fructose-bisphosphatase (A7J2C3), Oryza sativa

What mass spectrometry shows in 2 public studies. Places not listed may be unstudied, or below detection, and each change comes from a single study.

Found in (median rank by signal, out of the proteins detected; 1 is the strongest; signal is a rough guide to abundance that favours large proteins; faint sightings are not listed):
- leaf; #980 of 7700 (2 studies, 610 to 1300)
- seed; #1200 of 6000 (1 study)

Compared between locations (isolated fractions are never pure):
- Oryza sativa; seed vs leaf: 1.8× lower (n=3)